APZ42_022279 Oxoglutarate dehydrogenase (succinyl-transferring) in Daphnia magna

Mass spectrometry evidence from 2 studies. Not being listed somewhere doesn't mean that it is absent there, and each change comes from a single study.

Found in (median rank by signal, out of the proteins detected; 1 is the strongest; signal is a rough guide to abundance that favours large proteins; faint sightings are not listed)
  whole organism; #1100 of 2300 (1 study)
  whole body; #1800 of 4400 (1 study)
  gut; #2600 of 5000 (1 study)